# Os03g0822200 protein (OSJNBb0081B07.22) in Oryza sativa

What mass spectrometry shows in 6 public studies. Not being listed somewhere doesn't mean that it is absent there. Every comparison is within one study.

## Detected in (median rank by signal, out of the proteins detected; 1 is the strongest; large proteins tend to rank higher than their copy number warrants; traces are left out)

- seedling: rank 660 of 4200 (1 study)
- seed: rank 1000 of 6000 (1 study)
- leaf: rank 1400 of 7700 (4 studies, 570 to 2100)
- cultured cells: rank 790 of 1900 (1 study)

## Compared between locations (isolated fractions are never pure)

- seed vs leaf, in Oryza sativa: 2.5× higher (n=3)